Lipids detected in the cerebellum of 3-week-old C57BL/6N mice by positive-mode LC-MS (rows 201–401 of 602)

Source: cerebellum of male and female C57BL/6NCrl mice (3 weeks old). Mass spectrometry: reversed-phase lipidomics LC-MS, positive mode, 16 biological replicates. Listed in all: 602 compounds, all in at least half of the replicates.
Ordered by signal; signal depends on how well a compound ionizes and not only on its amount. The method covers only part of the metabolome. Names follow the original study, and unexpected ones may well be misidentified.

PC O-40:9 or PC P-40:8; DG 18:0_20:3; TG 16:0_18:0_20:4; CAR 20:4; PC 41:6; DG 34:2; PE 16:1_20:4; PC 24:1_18:2; PC 14:0_22:6; TG 16:0_18:1_18:2; HexCer 18:1;O2/18:0; TG 18:0_22:6_22:6; PC 40:5; PC 34:3; PS 40:7; PE P-40:1 or PE O-40:2; TG 18:0_18:1_20:4; Cer 18:1;O2/16:0; TG 18:0_18:1_18:1; PC 36:4; HexCer 18:0;O2/23:0; SHexCer 18:1;O2/22:0; TG 16:0_18:0_20:1; PE 40:7; BMP 22:6_22:6; TG 18:0_18:0_20:4; SM 18:2;O2/20:0; Sphingosine; DG 18:0_20:1.
PC 32:0; TG 16:0_16:1_18:1; PE O-40:6 or PE O-40:7; DG 18:1_20:1; LPC 20:4; PE 19:0_18:1; DG 24:0_18:1; TG 18:0_18:1_18:2; HexCer 18:0;O2/22:1; PE P-16:0_24:4 or PE O-16:1_24:4; SM 40:0;O3; PE P-38:0 or PE O-38:1; PC 21:0_18:1; PS 38:2; PC 40:3; DG 18:1_18:2; PC 34:0; PC 16:0_9:0;CHO; HexCer 18:1;O2/26:0; PC 35:7; TG 16:0_18:1_20:4; DG 16:0_16:0; PE 16:1_22:6; PE 17:0_18:1; PC 44:8; PC 39:4; PC 44:7; SHexCer 18:1;O2/24:0;O; PC O-36:0.
TG 18:0_18:0_22:6; PE 41:6; SM 42:0;O2; PE 40:6; HexCer 18:1;O2/22:1; TG 16:0_20:4_22:6; PE O-36:4 or PE P-36:3; TG 14:0_16:0_18:1; HexCer 18:1;O2/24:1; PE 44:11; DG 22:0_18:1; Cer 18:2;O2/24:1; PC 44:2; PC 15:0_18:2; PC 44:9; PC 41:7; HexCer 18:2;O2/22:0; PE P-18:0_24:5 or PE O-18:1_24:5; HexCer 18:1;O2/16:0; PC 26:1_20:4; PC O-36:6 or PC P-36:5; PC 39:5; Cer 41:1;O2; DG 18:0_18:0; TG 18:1_18:1_22:6; SM 40:4;O3; LPE 16:0; PE 42:9; PC 37:6.
PC 41:3; Cer 18:0;O2/22:0; PE O-33:1 or PE P-33:0; TG 18:1_18:1_18:2; SM 42:0;O3; PC 40:4; PE O-41:4 or PE P-41:3; PC P-34:2 or PC O-34:3; SM 42:4;O2; SM 39:1;O2; CAR 14:0; SM 42:1;O3; LPE 18:1; LPE O-18:1 or LPE P-18:0; DG 16:0_18:2; TG 56:7; HexCer 18:0;O2/24:0; TG 16:0_18:2_22:6; DG 16:0_18:0; PC 44:1; DG 18:1_22:1; PC O-35:7 or PC P-35:6; PS 40:2; Sphinganine; PC 46:12; PC 15:0_20:4; PS 36:3; SHexCer d36:2; TG 16:0_16:0_20:4.
LPC 20:1; SM 34:1;O3; PE O-35:2 or PE P-35:1; PC 29:0; TG 16:0_18:0_20:0; TG 18:1_20:4_22:6; PE 40:3; DG 18:1_24:1; PS 38:3; SHexCer 18:1;O2/24:2: detected in 14 of 16; PE O-32:0; PC P-40:7 or PC O-40:8; PC 52:4; Sphingosine 20:1; PC 37:5; LPE 17:0; PE 21:1; SM 32:1;O2; PE 46:10; PC 39:2; DG 18:0_22:4; PC 31:1; TG 18:1_18:2_18:2; TG 18:0_20:4_20:4; LPC 18:2; SM 44:2;O2; TG 16:0_18:2_18:2; PC O-42:6 or PC P-42:5; LPC 24:0.
TG 18:1_22:6_22:6; Cer 18:1;O2/24:0: detected in 15 of 16; TG 14:0_16:0_22:6; TG 16:0_18:1_22:5; PS 34:2; PI-Cer d35:0;O; PE P-40:3 or PE O-40:4; PI 38:3; PC O-40:5 or PC P-40:4; TG 16:0_18:2_20:5; TG 14:0_16:0_18:2; PC 52:6; PE 41:7; PC 42:4; PE 36:0; Cer 18:2;O2/20:0; PE O-40:5 or PE P-40:4: detected in 10 of 16; SM 18:2;O2/16:0; PE 42:5; PC O-55:6 or PC P-55:5; PS 42:2; SHexCer 18:1;O2/22:1; PC O-29:6 or PC P-29:5; PC 39:7; DG 20:1_20:4; DG 20:0_20:4; HexCer 17:1;O3/24:0;O; PE O-39:1 or PE P-39:0; HexCer 18:1;O2/18:1.
PE 37:1; TG 18:0_18:1_20:1; DG 16:0_20:3; SHexCer 18:1;O2/23:0; TG 16:0_22:4_22:6; TG 16:0_18:1_22:0; PS 42:5; CE 20:4; PC 32:3; SHexCer 18:0;O2/24:1: detected in 15 of 16; LPC 20:0; TG 18:1_18:2_22:6; Cer 37:1;O2; TG 46:1; PC 54:5; PE 36:5; PS 42:1; DG 16:0_22:4; PE 38:7; PI 40:4; PE P-18:0_22:0 or PE O-18:1_22:0; PC O-42:4 or PC P-42:3; PE P-18:1_24:1 or PE O-18:2_24:1; PS 42:4; PS 38:6; PC O-38:0; PC O-25:6 or PC P-25:5.